Human plasma lipids 2 hours after versus before a borage-oil (gamma-linolenic acid) meal

Healthy volunteers ate a test meal made with borage oil, a rich source of gamma-linolenic acid (GLA). GLA is an omega-6 fatty acid with 18 carbons and three double bonds, and the body can elongate it to dihomo-gamma-linolenic acid. Plasma taken 2 hours after the meal was compared with fasting plasma from the same test days.

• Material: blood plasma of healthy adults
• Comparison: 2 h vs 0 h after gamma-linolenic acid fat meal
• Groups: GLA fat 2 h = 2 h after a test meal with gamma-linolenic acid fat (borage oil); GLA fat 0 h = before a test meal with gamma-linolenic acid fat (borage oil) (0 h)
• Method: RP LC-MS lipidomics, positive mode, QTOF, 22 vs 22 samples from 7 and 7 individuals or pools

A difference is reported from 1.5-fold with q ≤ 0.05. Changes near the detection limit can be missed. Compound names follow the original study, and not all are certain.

Of 244 compounds tested, 49 were higher and none lower in “GLA fat 2 h” than in “GLA fat 0 h”.

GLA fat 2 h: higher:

| molecule | fold | consistent replicates |
| --- | --- | --- |
| TG 54:9 | 47x | 22/22 |
| TG 48:5 | 45x | 22/22 |
| TG 54:8 | 45x | 22/22 |
| TG 42:2 | 41x | 22/22 |
| TG 48:6 | 27x | 22/22 |
| TG 60:4 | 26x | 22/22 |
| TG 58:4 | 24x | 22/22 |
| TG 48:4 | 22x | 22/22 |
| TG 42:3 | 21x | 22/22 |
| TG 60:5 | 16x | 22/22 |
| TG 58:3 | 15x | 22/22 |
| TG 44:2 | 15x | 22/22 |
| TG 60:3 | 14x | 22/22 |
| TG 60:6 | 14x | 22/22 |
| TG 46:2 | 14x | 22/22 |
| TG 54:7 | 13x | 22/22 |
| TG 46:3 | 12x | 22/22 |
| TG 58:5 | 11x | 22/22 |
| TG 62:4 | 11x | 22/22 |
| TG 42:1 | 9.6x | 22/22 |
| TG 50:6 | 9.4x | 22/22 |
| TG 52:6 | 9.3x | 22/22 |
| TG 58:2 | 9.2x | 22/22 |
| TG 48:3 | 8.6x | 22/22 |
| TG 46:5 | 8.5x | 22/22 |
| TG 46:4 | 7.9x | 22/22 |
| TG 56:2 | 7.3x | 22/22 |
| TG 62:3 | 7.1x | 22/22 |
| TG 58:1 | 6.8x | 22/22 |
| TG 50:5 | 6.5x | 22/22 |
| TG 46:1 | 6.3x | 22/22 |
| TG 44:1 | 6.2x | 22/22 |
| TG 56:3 | 6.1x | 22/22 |
| TG 54:6 | 5.5x | 22/22 |
| TG 64:4 | 5.1x | 22/22 |
| TG 60:2 | 4.8x | 22/22 |
| TG 56:4 | 4.8x | 22/22 |
| TG 52:5 | 4.7x | 22/22 |
| TG 56:1 | 4.5x | 22/22 |
| TG 59:3 | 4.4x | 22/22 |
| TG 44:0 | 4.1x | 22/22 |
| TG 56:10 | 4x | 22/22 |
| TG 40:1 | 3.7x | 22/22 |
| TG 56:9 | 3x | 21/22 |
| TG 57:2 | 2.9x | 22/22 |
| TG 42:0 | 2.8x | 22/22 |
| TG 58:6 | 2.7x | 22/22 |
| TG 40:0 | 2.6x | 22/22 |
| LPC 18:3 | 1.9x | 22/22 |

All the changes listed are increases in triacylglycerols, led by highly unsaturated species such as TG 54:9, with TG 54:8 close behind, that can hold two or three 18:3 chains. Short species such as TG 42:2 and TG 44:2 also rise, but to a similar degree after a control-fat meal, so they reflect the meal in general. Sum compositions cannot tell gamma-linolenic from alpha-linolenic acid chains. The 22 replicates per group come from only 7 volunteers sampled on repeated days.